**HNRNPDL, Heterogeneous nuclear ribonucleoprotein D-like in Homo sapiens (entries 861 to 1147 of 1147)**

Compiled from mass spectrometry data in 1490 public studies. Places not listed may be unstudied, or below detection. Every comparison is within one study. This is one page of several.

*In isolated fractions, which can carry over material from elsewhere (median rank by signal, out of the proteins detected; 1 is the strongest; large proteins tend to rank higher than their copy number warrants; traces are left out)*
- KU812 cells, RNA-binding proteome	#70 of 1400 (1 study)
- MDA-MB-231 cells, nucleus	#130 of 4600 (1 study)
- KBM-7 cells, chromatin	#120 of 3200 (1 study)
- kidney organoids, extracellular matrix	#130 of 3500 (1 study)
- A549 cells, nucleus	#110 of 1500 (1 study)
- SU-DHL-5 cells, chromatin	#160 of 3400 (1 study)
- Jurkat cells, nucleus	#130 of 1900 (1 study)
- pancreatic cancer cell lines, nucleus	#150 of 2800 (1 study)
- U2OS cells, microtubule-enriched residue	#160 of 2800 (1 study)
- rhabdomyosarcoma cells, membranes	#230 of 4500 (1 study)
- BLaER1 cells, chromatin	#250 of 4800 (1 study)
- brain microvascular endothelial cells, extracellular vesicles	#190 of 2900 (1 study)
- HEK293T cells, FUS droplets	#180 of 2400 (1 study)
- glioblastoma cells, mitochondria-associated membranes	#320 of 7500 (1 study)
- HEK293 cells, nucleus	#130 of 1200 (1 study)
- HEK293F cells, sucrose cushion pellet	#170 of 2000 (1 study)
- OE21 cells, culture medium	#140 of 1200 (1 study)
- neuroblastoma tumoroids, culture medium	#140 of 1200 (1 study)
- BEAS-2B cells, nucleus	#270 of 3600 (1 study)
- cerebral cortex, sarkosyl-insoluble fraction	#200 of 1800 (1 study)
- HEK293F cells, cytoplasm	#360 of 5700 (1 study)
- fetal cortex cerebroids, cellular CHAPS-soluble fraction	#240 of 2700 (1 study)
- K562 cells, lysosomes	#290 of 3700 (1 study)
- Huh7 cells, nucleus	#310 of 4200 (1 study)
- naive pluripotent stem cells, chromatin	#370 of 5600 (1 study)
- kidney organoids, cellular fraction	#330 of 4100 (1 study)
- REH cells, nucleus	#190 of 1400 (1 study)
- coronary artery endothelial cells, nucleus	#180 of 1200 (1 study)
- HEK293 cells, exported nanoparticle-condensate complexes	#290 of 2500 (1 study)
- hippocampus, RIPA buffer extract	#410 of 4200 (1 study)
- engineered vascular tissue, ECM-enriched extract (guanidine)	#570 of 7800 (1 study)
- MIA PaCa-2 cells, membranes	#310 of 2300 (1 study)
- HCT116 cells, nucleus	#370 of 3100 (4 studies, 110 to 860)
- dermal fibroblasts, extracellular matrix	#260 of 1400 (1 study)
- HD-MB03 cells, nucleus	#320 of 2200 (1 study)
- retina, extracellular vesicles	#260 of 1300 (1 study)
- iPSC-derived cardiac fibroblast matrix, decellularized extracellular matrix	#540 of 5700 (1 study)
- HaCaT cells, culture medium	#260 of 1300 (1 study)
- HepG2 cells, culture medium	#240 of 1100 (1 study)
- SH-SY5Y cells, extracellular neuromelanin-like granules	#320 of 1900 (1 study)
- prefrontal cortex, extracellular vesicles	#210 of 820 (1 study)
- LN-308 cells, culture medium	#240 of 1100 (1 study)
- colorectal cancer cell lines, culture medium	#480 of 4100 (1 study)
- NCI-H358 tumoroids, extracellular matrix extract	#390 of 2500 (1 study)
- NGP cells, plasma membrane	#580 of 5500 (1 study)
- PC-3 cells, membranes	#530 of 4600 (1 study)
- blood plasma, extracellular vesicles	#240 of 930 (1 study)
- brain, sarkosyl-insoluble fraction	#400 of 2500 (1 study)
- colorectal cancer organoids, culture medium	#500 of 3700 (1 study)
- K562 cells, lysosomal insoluble fraction	#490 of 3600 (1 study)
- iPSC-derived astrocytes, culture medium	#470 of 3100 (1 study)
- frontal cortex, sarkosyl-insoluble fraction	#390 of 2100 (1 study)
- HL-60 cells, nucleus	#340 of 1600 (2 studies, 180 to 500)
- HEK293T cells, microsomes	#700 of 6400 (1 study)
- cerebral cortex, microvessels	#680 of 6100 (1 study)
- KM12L4a cells, culture medium	#460 of 2700 (1 study)
- NCCIT cells, membranes	#520 of 3400 (1 study)
- THP-1 cells, culture medium	#400 of 2000 (1 study)
- pancreatic cancer cells, culture medium	#330 of 1300 (1 study)
- pancreatic cancer cell lines, culture medium	#600 of 4100 (1 study)
- BJ fibroblasts, protein aggregates	#360 of 1500 (1 study)
- K562 cells, NP-40-soluble fraction	#680 of 5400 (1 study)
- myotubes, culture medium	#470 of 2500 (1 study)
- engineered vascular tissue, soluble extract	#880 of 8100 (1 study)
- pancreatic cancer stem cells, culture medium	#380 of 1400 (1 study)
- retina, lysis buffer extract	#670 of 4400 (1 study)
- Jurkat cells, SMA-resistant membranes	#390 of 1500 (1 study)
- pancreatic cancer cell lines, cell surface	#600 of 3600 (1 study)
- HEK293T cells, mitochondria	#540 of 2700 (1 study)
- hippocampus, lysis buffer extract	#680 of 4300 (1 study)
- HEK293 cells, mitochondria	#780 of 5600 (2 studies, 570 to 990)
- HNSCC cell lines, culture medium	#570 of 3000 (1 study)
- fibroblasts, organelles	#870 of 6700 (1 study)
- breast cancer cell lines, culture medium	#410 of 1500 (1 study)
- HEK293F cells, microsomes	#640 of 3500 (1 study)
- Expi293F cells, extracellular vesicles	#580 of 2900 (1 study)
- C-33 A cells, cytoplasm	#540 of 2300 (1 study)
- brain microvascular endothelial cells, culture medium	#460 of 1700 (1 study)
- glioblastoma cells, culture medium	#550 of 2400 (1 study)
- LS1034 cells, culture medium	#890 of 5700 (1 study)
- trophectoderm stem cells, nanovesicles	#540 of 2100 (1 study)
- ASC52telo cells, extracellular vesicles	#730 of 3700 (1 study)
- MEG-01 cells, secretome	#580 of 2300 (1 study)
- iPSC-derived cortical neurons, insoluble fraction	#690 of 3200 (1 study)
- IMR-90 cells, soluble fraction	#1000 of 7100 (1 study)
- KG-1a cells, SMA-resistant membranes	#630 of 2700 (1 study)
- MCF7 cells, extracellular vesicles	#630 of 2600 (1 study)
- MIA PaCa-2 cells, culture medium	#630 of 2600 (1 study)
- HEK293 cells, polysome fractions 9-10	#670 of 2900 (1 study)
- lung cancer cell lines, culture medium	#800 of 4100 (1 study)
- PANC-1 cells, culture medium	#660 of 2800 (1 study)
- HEK293F cells, cytosol	#670 of 2900 (1 study)
- Man-13 embryonic stem cells, culture medium	#600 of 2300 (1 study)
- HCT116 cells, culture medium	#620 of 2400 (2 studies, 610 to 630)
- apoptotic bodies, extracellular vesicles	#610 of 2200 (1 study)
- 16HBE14o- cells, microvesicles	#790 of 3800 (1 study)
- pancreatic ductal adenocarcinoma cells, secretome	#760 of 3100 (1 study)
- COLO 205 cells, culture medium	#640 of 2200 (1 study)
- HEK293 cells, culture medium	#700 of 2500 (1 study)
- BxPC-3 cells, culture medium	#710 of 2600 (1 study)
- MDA-MB-231 cells, culture medium	#750 of 2800 (2 studies, 690 to 810)
- H1299 cells, nuclear inclusions	#810 of 3300 (1 study)
- MDS-L cells, nucleus	#700 of 2400 (1 study)
- angular gyrus, sarkosyl-insoluble fraction	#1200 of 7500 (1 study)
- A549 cells, early endosomes (Homo sapiens with Influenza A virus)	#1200 of 7400 (1 study)
- cancer-associated fibroblasts, culture medium	#930 of 4100 (1 study)
- fibroblasts, organelles (Homo sapiens with Murine respirovirus)	#1200 of 6700 (1 study)
- fetal cortex cerebroids, soluble ECM fraction	#800 of 2800 (1 study)
- vascular smooth muscle cells, extracellular vesicles	#940 of 3900 (1 study)
- retina, RIPA buffer extract	#1000 of 4600 (1 study)
- HBEC34-KT cells, culture medium	#1100 of 5000 (1 study)
- AMO-1 cells, cell surface	#900 of 3400 (1 study)
- NLF cells, plasma membrane	#1000 of 4300 (1 study)
- foreskin fibroblasts, cytoplasm	#1200 of 5900 (1 study)
- Jurkat cells, extracellular vesicles	#1000 of 3600 (1 study)
- virions (Zaire ebolavirus with Homo sapiens)	#960 of 3300 (1 study)
- IMR-90 cells, insoluble fraction	#1400 of 7300 (1 study)
- 16HBE14o- cells, microvesicles (Homo sapiens with Mycobacteroides abscessus)	#1200 of 4500 (1 study)
- HCT116 cells, membranes	#1100 of 3800 (1 study)
- MDA-MB-231 cells, cytosol	#1200 of 4200 (1 study)
- neuroblastoma xenograft, plasma membrane	#1300 of 4500 (1 study)
- SK-N-AS cells, plasma membrane	#1300 of 4400 (1 study)
- MDA-MB-231 cells, membranes	#1300 of 4300 (1 study)
- IMR-5 cells, plasma membrane	#1300 of 4500 (1 study)
- SH-SY5Y cells, plasma membrane	#1300 of 4600 (1 study)
- A549 cells, late endosomes (Homo sapiens with Influenza A virus)	#1700 of 7200 (1 study)
- SW480 cells, culture medium	#1500 of 5100 (1 study)

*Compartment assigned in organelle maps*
- nucleus	U2OS cells, NCI-H1568 cells, NCI-H1975 cells, NCI-H2009 cells, NCI-H727 cells, Flp-In 293 cells, liver, HEK293 cells, SGBS adipocytes, SGBS preadipocytes, HCT116 cells, CFBE41o- cells
- nucleus, including nucleolus	HCC827 cells, MCF7 cells, NCI-H322 cells, U251 cells

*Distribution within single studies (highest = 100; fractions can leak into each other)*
- haematopoietic and lymphoid cancer cell lines 100, autonomic ganglia cancer cell lines 81, prostate cancer cell lines 70, urinary tract cancer cells 69, down to thyroid cancer cells 32
- HCC1187 cells 100, HCC1954 cells 81, BT-549 cells 70, HCC1569 cells 67, down to LCC2 cells 49
- embryoid bodies 100, induced pluripotent stem cells 65, foreskin fibroblasts 38
- embryoid bodies 100, embryonic stem cells 95, foreskin fibroblasts 51
- embryonic stem cells 100, embryoid bodies 90, foreskin fibroblasts 55
- RS4;11 cells cell surface 100, EBV B lymphoblastoid cells cell surface 41, REH cells cell surface 39
- KG-1a cells 100, THP-1 cells 87, HEL92.1.7 cells 84, NB4 cells 82, down to HL-60 cells 44
- RPMI-7951 cells 100, A375 cells 87, SK-MEL-1 cells 80, G-361 cells 72, down to SK-MEL-3 cells 37
- induced pluripotent stem cells 100, iPSC-derived endothelial cells 37, HUVEC 33
- stromal vascular fraction 100, white adipose tissue 70, adipocytes 44
- SK-MEL-147 cells 100, BLM cells 88, NCI-H1975 cells 76, LPS141 cells 74, down to MCF7 cells 38
- H929 cells extracellular vesicles 100, MM.1S cells extracellular vesicles 15, U266 cells extracellular vesicles 9
- colorectal cancer cell lines culture medium 100, pancreatic cancer cell lines culture medium 84, lung cancer cell lines culture medium 63, cancer-associated fibroblasts culture medium 55
- HPAC cells 100, SW1990 cells 57, Panc 10.05 cells 50, AsPC-1 cells 43, down to MIA PaCa-2 cells 26
- pancreatic stellate cells 100, PANC-1 and stellate cell co-culture 39, PANC-1 cells 39
- IGROV1 cells 100, ES-2 cells 98, NIH:OVCAR-3 cells 97, A2780 cells 84, down to CaOV3 cells 40
- fractions of neural stem cells: nucleus 100, whole 17, cytosol 16
- fractions of HEK293T cells: microsomes 100, whole 45, REEP5-positive ER membrane vesicles 37
- fractions of HEK293T cells: microsomes 100, whole 46, SEC61b-positive ER membrane vesicles 22
- fractions of MDA-MB-231 cells: small extracellular vesicles 100, blebbisomes 67, large extracellular vesicles 35, motile vesicles 25

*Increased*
- human A375 melanoma cells | CR-1-31-B (10 nM, 36 h) vs DMSO | 1.7× (n=4)
- BRAF-inhibitor-resistant human A375R melanoma cells selected with PLX4032 | CR-1-31-B (10 nM, 36 h) vs DMSO | 1.6× (n=4)
- primary human brain astrocytes cultured from healthy cortical tissue | SARS-CoV-2 infection vs mock | 1.4× (n=3)
- primary human brain astrocytes cultured from healthy cortical tissue | HIV-1 and SARS-CoV-2 co-infection vs mock | 1.6× (n=3)
- surgically resected breast tissue from patients with triple-negative breast cancer | triple-negative breast tumor vs matched adjacent non-tumor tissue | 2.4× (n=9)
- human cerebral organoids derived from stem cells | day 25 vs day 0 of differentiation | 1.5× (n=4)
- formalin-fixed paraffin-embedded tissue from colorectal cancer patients | primary colorectal cancer tumour vs normal colon tissue | 1.6× (n=16)
- colon tissue from colorectal cancer patients | colorectal cancer tumor vs adjacent normal tissue | 1.5× (n=45)
- embryoid bodies differentiated from human hi12 iPSCs vs human hi12 induced pluripotent stem cells | embryoid bodies vs iPSCs | 1.5× (n=3)
- AIFM1 complex size-exclusion fractions (100-200 kDa) of lysates from human HEK293T cells | AIFM1 knockout vs wild type | quantified only in AIFM1 KO (n=4)
- human HMC3 microglial cells | Torin2 (24 h) vs DMSO | 1.5× (n=3)
- human iPSC-derived NGN2-induced glial-free excitatory neurons (igNeurons) differentiated from iPSCs | 9 days of differentiation vs undifferentiated iPSCs | 1.6× (n=3)
- human induced pluripotent stem cells 201B7 vs human dermal fibroblasts HDF1388 in culture | iPSC 201B7 vs parental dermal fibroblasts | 2.8× (n=3)
- small extracellular vesicles from the supernatant of human iPSC-derived astrocytes | JC polyomavirus infection (day 14) vs mock infection | 1.7× (n=4)
- small extracellular vesicles from the supernatant of human iPSC-derived astrocytes | JC polyomavirus infection (day 21) vs mock infection | 2.3× (n=4)
- small extracellular vesicles from the supernatant of human iPSC-derived astrocytes | JC polyomavirus infection (day 28) vs mock infection | 1.9× (n=4)
- human NGN3-inducible iPSC-derived neurons (NGN3m line) differentiated in culture | day 5 vs day 0 of doxycycline-induced NGN3 differentiation | 1.8× (n=3)
- human NGN3-inducible iPSC-derived neurons (NGN3m line) differentiated in culture | day 5 vs day 3 of doxycycline-induced NGN3 differentiation | 1.7× (n=3)
- human Ff-I01 iPSCs differentiated into hepatocyte-like cells in 2D culture | day 7 of differentiation vs day 0 iPSCs | 1.6× (n=3)
- liver tissue from patients with hepatocellular carcinoma | hepatocellular carcinoma tumor vs adjacent non-tumor tissue | 1.6× (n=124)
- formalin-fixed paraffin-embedded liver tissue from patients with hepatocellular carcinoma | lymphocyte-rich hepatocellular carcinoma vs adjacent normal tissue | 2.1× (n=13)
- immune cell-depleted cell pellets (tumor, hepatocyte and stromal cells) from liver tissue of patients with hepatocellular carcinoma | hepatocellular carcinoma tumor vs adjacent non-tumorous liver | 1.9× (n=29)
- early-stage non-small cell lung cancer tumours | large cell neuroendocrine carcinoma vs adenocarcinoma | 1.4× (n=10)
- formalin-fixed paraffin-embedded pancreas tissue from people | acinar cell carcinoma vs normal | 2.5× (n=9)
- formalin-fixed paraffin-embedded pancreas tissue from people | pancreatoblastoma vs normal | 4× (n=9)
- human induced pluripotent stem cell-derived retinal pigment epithelium monolayers | 12 h after enzymatic dissociation vs undissociated monolayer | 1.4× (n=3)
- human induced pluripotent stem cell-derived retinal pigment epithelium monolayers | 48 h after enzymatic dissociation vs undissociated monolayer | 1.4× (n=3)
- formalin-fixed paraffin-embedded soft tissue sarcoma tumours from patients | synovial sarcoma vs undifferentiated pleomorphic sarcoma | 2.2× (n=8)
- patient-derived SU-DIPGXIII diffuse midline glioma cells | FB23-2 (8 µM, 24 h) vs DMSO | 1.6× (n=3)
- culture supernatant of human U937 cells | TNF plus Smac mimetic plus IDN-6556 (3 h) vs untreated | 2.2× (n=4)

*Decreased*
- human 22Rv1 prostate cancer cells vs human RWPE-1 benign prostate epithelial cells | 22Rv1 prostate cancer cells vs benign RWPE-1 cells, both in MEM | 1.5× (n=3)
- human A1847 ovarian cancer cells | dBET6-resistant vs parental | 2.2× (n=4)
- human A549 lung carcinoma cells (lysate) | actinomycin D + nutlin-3a vs untreated | 2.3× (n=3)
- primary B cells isolated from human peripheral blood and cultured | EBV infection (4 days) vs uninfected | 1.4× (n=3)
- primary B cells isolated from human peripheral blood and cultured | EBV infection (7 days) vs uninfected | 1.4× (n=3)
- primary B cells isolated from human peripheral blood and cultured | EBV infection (14 days) vs uninfected | 1.6× (n=3)
- primary B cells isolated from human peripheral blood and cultured | EBV infection (28 days) vs uninfected | 1.4× (n=3)
- chronically stimulated human primary CD8+ T cells expanded in culture | TWS119 (7 µmol/L) vs DMSO | 2.1× (n=3)
- human cerebral organoids derived from stem cells | day 120 vs day 0 of differentiation | 1.4× (n=4)
- conditioned medium of human DiFi colorectal cancer cells | 3D bioreactor vs 2D plate culture, exomeres | quantified only in Exomere 2D (n=3)
- conditioned medium of human DiFi colorectal cancer cells | 3D bioreactor vs 2D plate culture, supermeres | quantified only in Supermere 2D (n=3)
- human HCT116 colorectal cancer cells | CSC-enriched spheroids in serum-free 3D culture vs adherent parental cells in serum-containing medium | 1.7× (n=3)
- human HEK293 cells | SDHA knockout vs control | 1.7× (n=3)
- human HEK293T cells | MG132 vs DMSO in cysteine-free medium | 1.9× (n=4)
- human hematopoietic stem cells cultured ex vivo | day 11 vs day 7 of culture | 1.7× (n=4)
- human induced pluripotent stem cells undergoing hepatogenic differentiation | day 12 of hepatogenic differentiation vs day 0 undifferentiated | 2.4× (n=4)
- human induced pluripotent stem cells undergoing hepatogenic differentiation | day 12 of HC3X differentiation vs day 0 undifferentiated | 3.1× (n=4)
- human induced pluripotent stem cells undergoing hepatogenic differentiation | day 20 of HC3X differentiation vs day 0 undifferentiated | 3.1× (n=4)
- human hTERT RPE-1 retinal pigment epithelial cells | ionizing radiation-induced senescence vs proliferating cells | 2.7× (n=4)
- polysomes isolated from human Huh7 cells | poliovirus (3 h) vs mock | 2.3× (n=3)
- polysomes isolated from human Huh7 cells | poliovirus (4 h) vs mock | 2× (n=3)
- NP-40-soluble fraction of human IMR90 lung fibroblasts | replicative senescent vs proliferative, both ATP-supplemented | 1.6× (n=4)
- human hiPSC-derived Ngn2-induced neurons vs human hiPSCs | Ngn2-induced neurons (18 days) vs hiPSCs | 2.8× (n=2)
- H9 human embryonic stem cells differentiating into induced neurons by NGN2 induction | day 1 vs day 0 of neuronal differentiation | 1.3× (n=2)
- H9 human embryonic stem cells differentiating into induced neurons by NGN2 induction | day 2 vs day 0 of neuronal differentiation | 1.5× (n=2)
- human iPSC-derived cells carrying doxycycline-inducible NGN2, cultured feeder-free | day 14 of neuronal induction vs undifferentiated iPSCs | 1.7× (n=3)
- human iPSC-derived endothelial cells vs human induced pluripotent stem cells | iPSC-derived endothelial cells (day 21) vs undifferentiated iPSCs | 2.6× (n=3)
- human induced pluripotent stem cells differentiated into keratinocytes in culture | day 17 of differentiation vs day 0 | 1.8× (n=5)
- human KOLF2.1J iPSCs differentiated into neurons in culture | day 14 of neuronal differentiation vs undifferentiated iPSCs | 1.5× (n=5)
- human KOLF2.1J iPSCs differentiated into neurons in culture | day 21 of neuronal differentiation vs undifferentiated iPSCs | 1.5× (n=5)
- human Ff-I01 iPSCs differentiated into hepatocyte-like cells in 2D culture | day 21 of differentiation vs day 0 iPSCs | 2.1× (n=3)
- lysosomes isolated by Lyso-IP from human K562 CRISPRi cells (total lysosomal extract) | MYLIP knockdown vs non-targeting control | 1.7× (n=3)
- lysosomes isolated by Lyso-IP from human K562 CRISPRi cells (total lysosomal extract) | ATP6V1E1 knockdown vs non-targeting control | 2.7× (n=3)
- immortalized human KM155C25 skeletal muscle satellite cells | differentiation day 3 (72 h) vs proliferating myoblasts (day -1) | 1.4× (n=3)
- immortalized human KM155C25 skeletal muscle satellite cells | differentiation day 4 (96 h) vs proliferating myoblasts (day -1) | 1.5× (n=3)
- human MDA-MB-231 breast cancer cells | palbociclib (7 days) vs DMSO, in serum-containing medium | 2.2× (n=2)
- human MDA-MB-231 breast cancer cells | palbociclib (7 days) vs DMSO, serum-free medium for the last 24 h | 2× (n=3)
- serum-free culture medium of human MDA-MB-231 breast cancer cells | palbociclib (7 days) vs DMSO | 1.4× (n=3)
- human high-grade serous ovarian cancer cells | MEK inhibitor (72 h) vs DMSO | 1.5× (n=3)
- pancreatic cells differentiated in vitro from human embryonic stem cell line HUES8 | day 59 duct-like organoids vs day 13 pancreatic progenitors | 1.4× (n=3)
- human ReNcell neural stem cells differentiated into neurons | day 8 vs day 0 of neuronal induction, 2D culture | 1.4× (n=2)
- human ReNcell neural stem cells differentiated into neurons | day 18 vs day 0 of neuronal induction, 2D culture | 1.8× (n=2)
- human ReNcell neural stem cells differentiated into neurons | day 8 vs day 0 of neuronal induction, 3D culture | 1.6× (n=2)
- human ReNcell neural stem cells differentiated into neurons | day 18 vs day 0 of neuronal induction, 3D culture | 2.1× (n=2)
- human RPE1 cells arrested in G1 with palbociclib | palbociclib 6 days vs 2 days | 1.5× (n=3)
- human RPE1 cells arrested in G1 with palbociclib | palbociclib alone (enlarged) vs palbociclib plus Torin1 for 6 days | 1.6× (n=3)
- human RPE1 cells arrested in G1 with palbociclib | enlarged cells vs contact-inhibited cells, both in palbociclib for 6 days | 1.7× (n=3)
- DNA-cross-linked proteins purified (PxP) from human RPE1 cells | 6 h recovery vs no recovery after 1.75 mM formaldehyde, wild type | 3.1× (n=3)
- DNA-cross-linked proteins purified (PxP) from human RPE1 cells | 6 h recovery vs no recovery after 1.75 mM formaldehyde, CSB knockout | 3.4× (n=3)
- human SH-SY5Y neuroblastoma cells | differentiation for 10 days vs undifferentiated, wild type | 1.5× (n=3)
- full-thickness skin biopsies from leg wounds of healthy older adults | 2 days after wounding vs 1 day after wounding | 1.6× (n=14)
- full-thickness skin biopsies from leg wounds of healthy older adults | 7 days after wounding vs 1 day after wounding | 1.4× (n=14)
- sonicate fluid from arthroplasty components removed at revision surgery from people | periprosthetic joint infection vs non-infectious arthroplasty failure | 1.9× (n=24)
- human SUM159 breast cancer cells | MZ1-resistant vs parental | 1.6× (n=4)
- formalin-fixed paraffin-embedded testis biopsies from men with azoospermia | Sertoli cell only syndrome vs obstructive azoospermia with normal spermatogenesis | 1.5× (n=9)
- human U1 promonocytic cells latently infected with HIV-1 | DON plus prostratin vs untreated | 1.3× (n=3)
- human U-2 OS osteosarcoma cells | CPSF6 knockdown vs non-silencing control, both at 39 °C | 1.6× (n=4)
- urothelial bladder cancer tissue from patients | stage T2-T3 grade 3 vs stage Ta grade 1 tumours | 3.4× (n=6)
- human WERI-RB1 retinoblastoma cells | etoposide-resistant WERI-ETOR vs parental WERI-RB1 | 2.1× (n=5)
- human WI-38 fibroblast cells | aging vs control | 2.3×

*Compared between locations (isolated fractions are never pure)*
- Homo sapiens | primary adipocytes vs stromal vascular fraction | 2.3× lower (n=7)
- guanidine-HCl extracts of thoracic aortic aneurysm tissue from patients | anion exchange late peak vs protein extract | quantified only in Protein extract (n=4)
- Homo sapiens | blood outgrowth endothelial cells vs umbilical vein endothelial cells, both untreated | 1.5× lower (n=3)
- Homo sapiens culture medium | CAF secretome vs colorectal cancer cell secretome | 1.9× lower (n=9)
- Homo sapiens CD4+ T cells | nucleus vs cytosol, resting cells | 9.4× higher (n=3)
- cortical brain tissue of healthy adult humans | isolated cerebral vessels vs bulk cortical tissue | 2.5× higher (n=4)
- Homo sapiens cultured cells | nucleus vs cytoplasm in mock-infected cells | 130× higher (n=4)
- conditioned medium of human DiFi colorectal cancer cells | supermeres vs extracellular vesicle pellet, 3D culture | quantified only in EV pellet 3D (n=3)
- laser-capture microdissected formalin-fixed lung tissue from humans | epithelium overlying fibroblastic foci vs IPF alveoli | 1.9× higher (n=11)
- laser-capture microdissected formalin-fixed lung tissue from humans | fibroblastic foci vs IPF alveoli | 3.5× higher (n=12)
- Homo sapiens | fibroblasts vs iPSCs | 1.7× lower (n=3)
- Homo sapiens | foreskin fibroblasts vs H9 embryonic stem cells | 1.8× lower (n=3)
- Homo sapiens | foreskin fibroblasts vs HS980 embryonic stem cells | 1.8× lower (n=3)
- Homo sapiens foreskin fibroblasts | nuclear vs cytoplasmic fraction, mock-infected | 20× higher (n=3)
- Homo sapiens HEK293F cells | nuclear fraction vs cytoplasmic fraction | 17× higher (n=4)
- human HEK293T cells expressing cleavable epitope-tagged REEP5 | microsomes vs cell lysate | 2.1× higher (n=3)
- human HEK293T cells expressing cleavable epitope-tagged SEC61b | microsomes vs cell lysate | 2.1× higher (n=3)
- Homo sapiens | hepatic stellate cells vs hepatocytes | 2.5× higher (n=3)
- Homo sapiens | HUVECs vs iPSCs | 3× lower (n=3)
- Homo sapiens iPSC-derived cortical neurons | neurites vs somata, wild-type ZNF804A | 2.4× lower (n=5)
- extracellular vesicles from conditioned medium of human Jurkat cells | 30,000 g pellet vs 10,000 g pellet | 2.1× higher (n=3)
- Homo sapiens | KURAMOCHI vs NIHOVCAR3 cells | 1.6× lower (n=6)
- sorted cells of the IDH1-mutant astrocytoma-derived line LGG275 after growth factor withdrawal | CD44-negative GLAST-negative oligodendrocyte-like cells vs CD44-positive GLAST-positive astrocyte-like cells | 1.6× higher (n=3)
- Homo sapiens | liver sinusoidal endothelial cells vs hepatocytes | 2.6× higher (n=3)
- Homo sapiens | low-density vs normal-density neutrophils, both from G-CSF-treated donors | 1.9× higher (n=6)
- extracellular vesicles from human MDA-MB-231 breast cancer cells | MoVes vs small EVs | 3.5× lower (n=3)
- Homo sapiens | monocytes vs CD8+ T cells | 1.7× lower (n=4)
- human neural stem cells | nucleus vs whole cell input | 5.5× higher (n=4)
- human neural stem cells | nucleus vs cytosol | 6× higher (n=4)
- Homo sapiens | hSYN1::dTomato+ neurons vs SOX2::EGFP+ progenitors at day 40 | 1.7× higher (n=3)
- Homo sapiens | islets vs exocrine tissue, non-pregnant | 1.6× higher (n=6)
- Homo sapiens | stroma vs tumor epithelium | 1.7× lower (n=15)
- Homo sapiens | PC3 vs 22RV1 cells, both vehicle controls in full medium | 1.6× lower (n=2)
- Homo sapiens | RKO cells vs iPSCs | 1.3× lower (n=3)
- Homo sapiens cell surface | RS4;11 B-ALL cells vs EBV B lymphoblastoid cells | 2.4× higher (n=3)
- human SW480 colorectal cancer cells | small extracellular vesicles vs cell lysate | quantified only in SW480 lysate (n=3)
- human SW480 colorectal cancer cells | small membrane-bound remnants vs cell lysate | quantified only in SW480 lysate (n=3)
- human SW620 colorectal cancer cells | large extracellular vesicles vs cell lysate | 6.4× lower (n=3)
- human SW620 colorectal cancer cells | small membrane-bound remnants vs cell lysate | 3.3× lower (n=3)

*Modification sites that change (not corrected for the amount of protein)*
- K137 acetylation (O14979): human HAP1 cells | HDAC3 knockout with catalytically inactive HDAC3 vs wild type | 1.7× higher (n=3)
- K216 acetylation (O14979): human HAP1 cells | HDAC3 knockout with catalytically inactive HDAC3 vs wild type | 1.4× higher (n=3)
- S127 phosphorylation (O14979): human PANC-1 pancreatic carcinoma cells | vvDD-IL2 vaccinia virus infection vs mock | 2.8× higher (n=4)
- S241 phosphorylation (O14979): differentiated human SGBS adipocytes at day 12 | 2 µM rosiglitazone vs solvent control | 3.7× higher (n=4)
- S241 phosphorylation (O14979): human pluripotent stem cells differentiating into cerebral organoids | 4 days vs 0 min of differentiation | 1.4× higher (n=4)
- S241 phosphorylation (O14979): human pluripotent stem cells differentiating into cerebral organoids | 8 days vs 0 min of differentiation | 1.5× higher (n=4)
- S300 phosphorylation (O14979): human PANC-1 pancreatic carcinoma cells | vvDD-IL2 vaccinia virus infection vs mock | 1.9× higher (n=4)
- T178 phosphorylation (O14979): human MM.1S multiple myeloma cells | 18 nM carfilzomib (24 h) vs DMSO | 18× higher (n=3)
- Y126 phosphorylation (O14979): human SW620 colorectal carcinoma cells | regorafenib, selumetinib, vemurafenib and GDC-0994 combination vs vehicle | 2.8× higher (n=2)